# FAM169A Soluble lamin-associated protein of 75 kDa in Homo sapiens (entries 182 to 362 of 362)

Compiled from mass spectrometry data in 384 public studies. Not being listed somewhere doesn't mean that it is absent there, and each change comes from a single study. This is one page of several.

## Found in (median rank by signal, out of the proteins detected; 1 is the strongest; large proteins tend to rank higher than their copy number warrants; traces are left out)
- liver spheroids: no. 4200 of 5900 (1 study)
- Calu-3 cells: no. 4700 of 7400 (2 studies, 4500 to 4900)
- gastric cancer cell lines: no. 4700 of 7500 (1 study)
- foreskin fibroblasts: no. 5100 of 9000 (1 study)
- Calu-3 cells (Homo sapiens with Severe acute respiratory syndrome coronavirus 2): no. 4700 of 7500 (2 studies, 4500 to 4900)
- Huh7 cells (Homo sapiens with MERS coronavirus): no. 4500 of 6900 (1 study)
- mammary xenograft tumor (Homo sapiens with Mus musculus): no. 5000 of 8100 (1 study)
- HaCaT cells: no. 5300 of 9000 (2 studies, 4800 to 5700)
- LM2 cells: no. 4800 of 7400 (1 study)
- T-ALL cells: no. 4800 of 7500 (1 study)
- Caco-2 cells (Homo sapiens with Severe acute respiratory syndrome coronavirus 2): no. 4800 of 7400 (1 study)
- A549-hACE2 cells: no. 4600 of 6700 (1 study)
- MCF7 cells: no. 5100 of 8100 (4 studies, 3500 to 5300)
- Caco-2 cells: no. 4800 of 7100 (2 studies, 4700 to 4800)
- prostate cancer cells: no. 5600 of 9600 (1 study)
- A549-hACE2 cells (Homo sapiens with Severe acute respiratory syndrome coronavirus 2): no. 4600 of 6700 (1 study)
- MDA-MB-231 cells: no. 5500 of 9400 (3 studies, 5500 to 6400)
- HAP1 cells: no. 4900 of 7200 (5 studies, 4400 to 5800)
- EBC-1 cells: no. 4900 of 7100 (1 study)
- lentoid bodies: no. 5400 of 8700 (1 study)
- DAOY cells: no. 4900 of 7000 (1 study)
- 22Rv1 cells: no. 5000 of 7300 (1 study)
- MM.1S cells: no. 5400 of 8300 (1 study)
- RC-K8 cells: no. 5300 of 7800 (1 study)
- U2OS cells: no. 5800 of 9300 (2 studies, 5200 to 6300)
- MV4-11 cells: no. 5200 of 7400 (1 study)
- PSN1 cells: no. 5700 of 8900 (1 study)
- SW1463 cells: no. 5800 of 8600 (1 study)
- 1321N1 cells: no. 6500 of 11000 (1 study)
- lung: no. 5900 of 8800 (1 study)
- HT-1080 cells: no. 6200 of 8900 (1 study)
- MDA-MB-468 cells: no. 7300 of 11000 (1 study)

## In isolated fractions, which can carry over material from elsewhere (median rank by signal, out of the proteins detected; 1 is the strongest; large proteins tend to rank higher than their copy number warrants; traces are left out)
- retina, extracellular vesicles: no. 140 of 1300 (1 study)
- retina, lysis buffer extract: no. 620 of 4400 (1 study)
- retina, RIPA buffer extract: no. 790 of 4600 (1 study)
- hippocampus, lysis buffer extract: no. 1000 of 4300 (1 study)
- Huh7 cells, nucleus: no. 1200 of 4200 (1 study)
- hippocampus, RIPA buffer extract: no. 1200 of 4200 (1 study)
- LS1034 cells, culture medium: no. 1600 of 5700 (1 study)

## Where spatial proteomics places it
- cytosol (UniProt gives nucleus): Flp-In 293 cells, HEK293 cells, iNeurons, A549 cells
- nucleus: NCI-H1568 cells, NCI-H2009 cells, NCI-H727 cells
- nucleosol: HCC827 cells, MCF7 cells

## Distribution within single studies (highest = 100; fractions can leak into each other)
- endometrium cancer cell lines 100, soft tissue cancer cell lines 58, upper aerodigestive tract cancer cell lines 48, bone cancer cell lines 43, down to haematopoietic and lymphoid cancer cell lines 9
- CAL-51 cells 100, HCC1143 cells 64, T47D cells 64, HCC1419 cells 63, down to BT-20 cells 33
- embryoid bodies 100, embryonic stem cells 73, foreskin fibroblasts 49
- TALL-104 cells 100, MOLT-17 cells 72, COG-LL-317 cells 65, COG-LL-402h cells 50, down to COG-LL-394h cells 7
- TT cells 100, SU.86.86 cells 35, KYSE-270 cells 16, COR-L24 cells 2
- HepG2 cells 100, Huh7 cells 40, PLC/PRF/5 cells 40, HuH-1 cells 22, down to PH5CH hepatocytes 5
- PANC-1 cells 100, MIA PaCa-2 cells 52, HPAC cells 38, Panc 10.05 cells 13, down to AsPC-1 cells 4
- HepG2 cells 100, RKO cells 33, LNCaP cells 26, GAMG cells 23, down to K562 cells 3
- HepG2 cells 100, Huh7 cells 40, PLC/PRF/5 cells 40, HuH-1 cells 23, down to PH5CH-LTm cells 4
- fractions of HEK293T cells: REEP5-positive ER membrane vesicles 100, whole 46, microsomes 42

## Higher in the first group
- human A549 lung adenocarcinoma cells expressing ACE2 and H2B-mRFP, infected with SARS-CoV-2 | MDM2 knockout vs non-targeting control, both infected with SARS-CoV-2 | 1.5x (n=4)
- human A549 lung adenocarcinoma cells pre-treated with interferon alpha | RTCB knockout vs non-targeting control, both pre-treated with interferon alpha | quantified only in RTCB KO (n=4)
- human stem cell-derived lung alveolar type II epithelial cells | nsp15 H235A EndoU mutant vs wild-type SARS-CoV-2 (72 h) | quantified only in H235A 72h (n=3)
- human cerebral organoids derived from stem cells | day 70 vs day 0 of differentiation | 1.7x (n=4)
- human cerebral organoids derived from stem cells | day 120 vs day 0 of differentiation | 1.9x (n=4)
- 10-week cortical organoids differentiated from human induced pluripotent stem cells vs human induced pluripotent stem cells (UCLiOO017-A-1 line) | cortical organoids (IDMA medium) vs undifferentiated iPSCs | 2.1x (n=3)
- cultured human cells | STM METTL3 inhibitor vs DMSO | 1.3x (n=4)
- human neural stem cells differentiated in culture for 14 days vs human neural stem cells in culture | 14 days of differentiation (PBS) vs undifferentiated | 3.4x (n=3)
- human neocortex-derived neuroepithelial stem cell cultures | 30 days of differentiation vs undifferentiated stem cells | 4.1x (n=3)
- human neocortex-derived neuroepithelial stem cell cultures | 60 days of differentiation vs undifferentiated stem cells | 5.9x (n=3)
- human neocortex-derived neuroepithelial stem cell cultures | 90 days of differentiation vs undifferentiated stem cells | 5.1x (n=3)
- human neocortex-derived neuroepithelial stem cell cultures | 120 days of differentiation vs undifferentiated stem cells | 7.3x (n=2)
- embryoid bodies differentiated from human HS980 embryonic stem cells vs human HS980 embryonic stem cells | embryoid body differentiation vs undifferentiated stem cells | 1.3x (n=3)
- normal human epidermal keratinocytes cultured from neonatal foreskin | Q-VD-OPh vs DMSO vehicle | quantified only in Q-VD-OPh (n=3)
- human EW-1 Ewing sarcoma cells with doxycycline-inducible EWSR1-FLI1 shRNA | doxycycline-induced EWSR1-FLI1 knockdown vs untreated | 1.7x (n=3)
- human EW-22 Ewing sarcoma cells with doxycycline-inducible EWSR1-FLI1 shRNA | doxycycline-induced EWSR1-FLI1 knockdown vs untreated | 1.9x (n=3)
- human EW-3 Ewing sarcoma cells with doxycycline-inducible EWSR1-ERG shRNA | doxycycline-induced EWSR1-ERG knockdown vs untreated | 1.5x (n=3)
- human GSC456 glioblastoma stem cells | YRDC knockdown vs control knockdown, both in high threonine medium | 1.3x (n=4)
- human HEK293 cells | MRPS27 knockout vs wild type | 2x (n=4)
- human HEK293 cells | COX6B1 knockout vs wild type | 1.6x (n=3)
- human HEK293 wild-type cells | hypoxia (1% O2, 1 week) vs normoxia (21% O2) | 1.9x (n=3)
- human HEK cells with inducible His-tagged SPG7 | doxycycline-induced SPG7 E409Q vs uninduced (DMSO) | 1.6x (n=5)
- human HEK293T cells | chronic heat stress 39 °C for 1 day vs 37 °C, Hsp90α knockout | 1.6x (n=3)
- human HEK293T cells | chronic heat stress 39 °C for 4 days vs 37 °C, Hsp90α knockout | 1.9x (n=3)
- human HEK293T cells | chronic heat stress 39 °C for 1 day vs 37 °C, Hsp90β knockout | 1.6x (n=3)
- human HEK293T cells | chronic heat stress 39 °C for 4 days vs 37 °C, Hsp90β knockout | 2.1x (n=3)
- hepatic progenitor cells (day 9 of differentiation) derived from human embryonic stem cells | HNF4A DNA-binding domain deletion vs wild type, at day 9 | 1.7x (n=4)
- human HT29 colorectal cancer cells | PHD2 and GSTP1 double knockout vs control | 1.5x (n=3)
- induced hepatocytes differentiated from human iPSCs in culture vs human induced pluripotent stem cells | induced hepatocytes vs iPSCs, both control | 2x (n=5)
- human hiPSC-derived Ngn2-induced neurons vs human hiPSCs | Ngn2-induced neurons (18 days) vs hiPSCs | 1.8x (n=2)
- human iPSC-derived NGN2-induced glial-free excitatory neurons (igNeurons) differentiated from iPSCs | day 40 neurons vs undifferentiated iPSCs | 2.9x (n=3)
- human H9 embryonic stem cell-derived induced neurons at day 12 of differentiation | FAM134C-GFP rescue vs double knockout without rescue | 1.4x (n=3)
- human iPSC-derived cells carrying doxycycline-inducible NGN2, cultured feeder-free | day 14 of neuronal induction vs undifferentiated iPSCs | 1.8x (n=3)
- human induced pluripotent stem cells differentiated into keratinocytes in culture | day 17 of differentiation vs day 0 | 1.7x (n=5)
- human KOLF2.1J iPSCs differentiated into neurons in culture | day 14 of neuronal differentiation vs undifferentiated iPSCs | 2.3x (n=5)
- human KOLF2.1J iPSCs differentiated into neurons in culture | day 21 of neuronal differentiation vs undifferentiated iPSCs | 2.8x (n=5)
- human KOLF2.1J iPSCs differentiated into neurons in culture | day 28 of neuronal differentiation vs undifferentiated iPSCs | 3x (n=5)
- human Ff-I01 iPSCs differentiated into hepatocyte-like cells in 2D culture | day 13 of differentiation vs day 0 iPSCs | 1.5x (n=3)
- human Ff-I01 iPSCs differentiated into hepatocyte-like cells in 2D culture | day 17 of differentiation vs day 0 iPSCs | 2x (n=2)
- liver tissue from patients with hepatocellular carcinoma | hepatocellular carcinoma tumor vs adjacent non-tumor tissue | 2.6x (n=124)
- human LNCaP cells | compound T (48 h) vs DMSO | 1.7x (n=3)
- lung tissue of non-small cell lung cancer patients | lung tumor vs normal tumor-adjacent tissue | 2.1x (n=25)
- human MCF-7 breast cancer cells FACS-sorted from 3D spheroids | co-culture with neural progenitor cells vs spheroids alone | 1.8x (n=4)
- human MCF7 breast cancer cells | long-term estrogen-deprived (LTED) vs parental, both serum-starved and unstimulated | 1.8x (n=3)
- human MCF7 breast cancer cells | long-term estrogen-deprived (LTED) cells in their own estrogen-free medium vs parental cells in normal medium | 1.7x (n=3)
- human MCF7 breast cancer cells | long-term estrogen deprivation vs parental regular medium | 2x (n=3)
- pancreatic cells differentiated in vitro from human embryonic stem cell line HUES8 | day 59 duct-like organoids vs day 13 pancreatic progenitors | 1.3x (n=3)
- human PC3 cells | compound T (48 h) vs DMSO | 1.5x (n=3)
- human POE Ewing sarcoma cells with doxycycline-inducible EWSR1-FLI1 shRNA | doxycycline-induced EWSR1-FLI1 knockdown vs untreated | 1.6x (n=3)
- primary proximal tubular epithelial cells cultured from human kidney | hypoxia (1% O2, 24 h) vs normoxia (20% O2, 24 h) | 1.3x (n=3)
- human RC-K8 lymphoma cell clones | ZNF217 knockout vs wild type | 1.6x (n=4)
- human ReNcell neural stem cells differentiated into neurons | day 3 vs day 0 of neuronal induction, 2D culture | 1.8x (n=2)
- human ReNcell neural stem cells differentiated into neurons | day 8 vs day 0 of neuronal induction, 2D culture | 3.2x (n=2)
- human ReNcell neural stem cells differentiated into neurons | day 18 vs day 0 of neuronal induction, 2D culture | 3.2x (n=2)
- human ReNcell neural stem cells differentiated into neurons | day 3 vs day 0 of neuronal induction, 3D culture | 1.7x (n=2); this study has 2 more such comparisons
- human SH-SY5Y neuroblastoma cells | differentiated vs undifferentiated, wild type | 4.6x (n=3)
- human SH-SY5Y neuroblastoma cells | heterozygous USP7 knockout vs wild type, undifferentiated | 3.1x (n=3)
- human SH-SY5Y neuroblastoma cells | FT671 vs DMSO, undifferentiated | 2x (n=3)
- human SH-SY5Y neuroblastoma cells | retinoic acid in 10% FBS for 6 days vs undifferentiated | 2x (n=3)
- human SH-SY5Y neuroblastoma cells | retinoic acid then retinoic acid plus TPA in 10% FBS for 6 days vs undifferentiated | 2.6x (n=3)
- human SH-SY5Y neuroblastoma cells | retinoic acid in 3% FBS for 6 days vs undifferentiated | 1.7x (n=3)
- human SH-SY5Y neuroblastoma cells | retinoic acid then retinoic acid plus TPA in 3% FBS for 6 days vs undifferentiated | 1.9x (n=3)
- human SH-SY5Y neuroblastoma cells | differentiation for 10 days vs undifferentiated, wild type | 2.1x (n=3)
- human SKOV3-IP1 ovarian cancer cells | 500 nM decitabine vs untreated | 1.8x (n=3)
- human U251 glioblastoma cells under continuous temozolomide treatment | temozolomide for 6 days vs untreated | 1.7x (n=5)
- human U2OS osteosarcoma cells | Nutlin-3a (24 h) vs DMSO, in parental cells | 2.2x (n=10)
- human U2OS osteosarcoma cells | Nutlin-3a (24 h) vs DMSO, in RFX7 knock-out cells | 2.1x (n=10)
- human U-2 OS osteosarcoma cells | CPSF6 knockdown vs non-silencing control, both at 37 °C | quantified only in CPSF6 KD 37 °C (n=4)
- human WERI-RB1 retinoblastoma cells | etoposide-resistant WERI-ETOR vs parental WERI-RB1 | 2.3x (n=5)

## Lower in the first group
- human 22Rv1 prostate cancer cells vs human RWPE-1 benign prostate epithelial cells | 22Rv1 prostate cancer cells vs benign RWPE-1 cells, both in MEM | 3.1x (n=3)
- primary B cells isolated from human peripheral blood and cultured | EBV infection (2 days) vs uninfected | 1.5x (n=3)
- primary B cells isolated from human peripheral blood and cultured | EBV infection (4 days) vs uninfected | 3x (n=3)
- primary B cells isolated from human peripheral blood and cultured | EBV infection (7 days) vs uninfected | 4x (n=3)
- primary B cells isolated from human peripheral blood and cultured | EBV infection (14 days) vs uninfected | 4.2x (n=3)
- primary B cells isolated from human peripheral blood and cultured | EBV infection (28 days) vs uninfected | 4.1x (n=3)
- human C3A hepatocellular carcinoma cells | 3D culture vs 2D culture | 1.8x (n=3)
- embryoid bodies differentiated from human hi12 iPSCs vs human hi12 induced pluripotent stem cells | embryoid bodies vs iPSCs | 2.1x (n=3)
- laser-microdissected epithelial cells from human fallopian tube lesions and high-grade serous carcinoma | invasive carcinoma vs FOXJ1-negative epithelium | 1.9x (n=6)
- human HEK-293 cells with a doxycycline-inducible GFP-TDP-43 wild type transgene | doxycycline induction of GFP-TDP-43 wild type vs uninduced | 1.9x (n=4)
- human HEK293T cells | CerS6-Flag transfection vs empty vector | 2x (n=4)
- human HEK293T cells | MG132 vs DMSO in cysteine-free medium | 1.9x (n=4)
- day-12 induced neurons derived from human H9 embryonic stem cells | ATG12 knockout vs wild type | 1.4x (n=3)
- human KOLF2.1J iPSCs differentiated into neurons in culture | day 3 of neuronal differentiation vs undifferentiated iPSCs | 2x (n=5)
- human NGN3-inducible iPSC-derived neurons (NGN3m line) differentiated in culture | day 1 vs day 0 of doxycycline-induced NGN3 differentiation | 1.6x (n=3)
- human NGN3-inducible iPSC-derived neurons (NGN3m line) differentiated in culture | day 3 vs day 0 of doxycycline-induced NGN3 differentiation | 2.2x (n=3)
- human NGN3-inducible iPSC-derived neurons (NGN3m line) differentiated in culture | day 5 vs day 0 of doxycycline-induced NGN3 differentiation | quantified only in Day 0 (n=3)
- iPSC-derived kidney organoids at day 25 of differentiation | hypoxia (1% O2, 48 h) then 5-day normoxic recovery vs normoxia at day 25 | 1.6x (n=4)
- human LNCaP prostate cancer cells vs human RWPE-1 benign prostate epithelial cells | LNCaP prostate cancer cells vs benign RWPE-1 cells, both in MEM | 1.5x (n=3)
- human OVCAR3 ovarian cancer cells | wheldone (1 µM, 24 h) vs DMSO | 1.5x (n=3)
- human PC3 prostate cancer cells vs human RWPE-1 benign prostate epithelial cells | PC3 prostate cancer cells vs benign RWPE-1 cells, both in MEM | 6.2x (n=3)
- human induced pluripotent stem cell-derived retinal pigment epithelium monolayers | 48 h after enzymatic dissociation vs undissociated monolayer | 1.5x (n=3)
- human thymus tissue | type B3 thymoma vs type A thymoma | 5.6x (n=5)

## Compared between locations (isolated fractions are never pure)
- Homo sapiens CD4+ T cells | membrane/organelle fraction vs cytosol, resting cells | 1.9x higher (n=3)
- Homo sapiens | foreskin fibroblasts vs H9 embryonic stem cells | 1.4x lower (n=3)
- Homo sapiens | foreskin fibroblasts vs HS980 embryonic stem cells | 1.4x lower (n=3)
- Homo sapiens HEK293F cells | nuclear fraction vs cytoplasmic fraction | 5.2x higher (n=4)
- Homo sapiens | HepG2 cells vs PH5CH hepatocytes | 19x higher (n=3)
- Homo sapiens | HLE cells vs PH5CH hepatocytes | 2.3x higher (n=3)
- Homo sapiens iPSC-derived cortical neurons | neurites vs somata, wild-type ZNF804A | 1.9x lower (n=5)
- Homo sapiens | hSYN1::dTomato+ neurons vs SOX2::EGFP+ progenitors at day 60 | 1.4x higher (n=3)
- Homo sapiens | hSYN1::dTomato+ neurons vs SOX2::EGFP+ progenitors at day 90 | 1.6x higher (n=3)
- Homo sapiens | hSYN1::dTomato+ neurons vs SOX2::EGFP+ progenitors at day 120 | 1.6x higher (n=3)
- Homo sapiens | islets vs exocrine tissue, non-pregnant | 4.3x higher (n=6)
- Homo sapiens | tumor cell compartment vs stroma compartment, primary tumor | quantified only in Primary tumor (n=12)

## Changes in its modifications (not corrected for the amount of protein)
- S278 phosphorylation (Q9Y6X4): human SW-480 colorectal adenocarcinoma cells | LB-100 (4 µM, 12 h) vs untreated | 1.9x higher (n=4)
- S350 phosphorylation (Q9Y6X4): human MIA PaCa-2 pancreatic cancer cells | MRTX1257 (24 h) vs DMSO | 1.8x higher (n=4)
- S350 phosphorylation (Q9Y6X4): human OVCAR5 ovarian cancer cells | cisplatin for 24 h vs untreated, V5 control cells | 1.8x higher (n=4)
- S350 phosphorylation (Q9Y6X4): human PANC-1 pancreatic carcinoma cells | vvDD-IL2 vaccinia virus infection vs mock | 1.5x higher (n=4)
- S376 phosphorylation (Q9Y6X4): human A549-ACE2 cells | SARS-CoV-2 infection (24 h) vs mock | 2.1x higher (n=3)
- S376 phosphorylation (Q9Y6X4): human SW-480 colorectal adenocarcinoma cells | LB-100 (4 µM, 12 h) vs untreated | 3.4x lower (n=4)
- S378 phosphorylation (Q9Y6X4): human A549-ACE2 cells | SARS-CoV-2 infection (24 h) vs mock | 2.6x higher (n=3)
- S379 phosphorylation (Q9Y6X4): human A549-ACE2 cells | SARS-CoV-2 infection (24 h) vs mock | 2.6x higher (n=3)
- S398 phosphorylation (Q9Y6X4): human RC-K8 lymphoma cell clones | ZNF217 knockout vs wild type | 1.9x higher (n=4)
- S399 phosphorylation (Q9Y6X4): human pluripotent stem cells differentiating into cerebral organoids | 1 day vs 0 min of differentiation | 1.3x lower (n=4)
- S399 phosphorylation (Q9Y6X4): human pluripotent stem cells differentiating into cerebral organoids | 4 days vs 0 min of differentiation | 1.8x lower (n=4)
- S399 phosphorylation (Q9Y6X4): human pluripotent stem cells differentiating into cerebral organoids | 8 days vs 0 min of differentiation | 1.6x lower (n=4)
- S447 phosphorylation (Q9Y6X4): human MIA PaCa-2 pancreatic cancer cells | MRTX1257 (24 h) vs DMSO | 1.4x higher (n=4)
- S447 phosphorylation (Q9Y6X4): human pluripotent stem cells differentiating into cerebral organoids | 4 days vs 0 min of differentiation | 1.7x lower (n=4)
- S447 phosphorylation (Q9Y6X4): human pluripotent stem cells differentiating into cerebral organoids | 8 days vs 0 min of differentiation | 1.5x lower (n=4)
- S449 phosphorylation (Q9Y6X4): human 59M ovarian cancer cells | CT45 siRNA vs control siRNA, carboplatin | 2.6x lower (n=4)
- S449 phosphorylation (Q9Y6X4): human Jurkat T cells | activation for 15 min vs unstimulated | 2x higher (n=3)
- S467 phosphorylation (Q9Y6X4): human PANC-1 pancreatic carcinoma cells | vvDD-IL2 vaccinia virus infection vs mock | 1.9x higher (n=4)
- S619 phosphorylation (Q9Y6X4): human DLD-1 cells | 10% serum (10 min) vs untreated | 5.9x lower (n=4)
- S635 phosphorylation (Q9Y6X4): human Jurkat T cells | activation for 6 h vs unstimulated | 2x higher (n=3)
- S635 phosphorylation (Q9Y6X4): human SW-480 colorectal adenocarcinoma cells | LB-100 (4 µM, 12 h) vs untreated | 1.7x lower (n=4)
- S635 phosphorylation (Q9Y6X4): human U2OS cells | SP600125 (10 µM, 48 h) vs DMSO | 2x higher (n=3)
- S636 phosphorylation (Q9Y6X4): human Jurkat T cells | activation for 15 min vs unstimulated | 1.5x higher (n=3)
- S636 phosphorylation (Q9Y6X4): human Jurkat T cells | activation for 6 h vs unstimulated | 2.2x higher (n=3)
- S636 phosphorylation (Q9Y6X4): human U2OS cells | SP600125 (10 µM, 48 h) vs DMSO | 1.9x higher (n=3)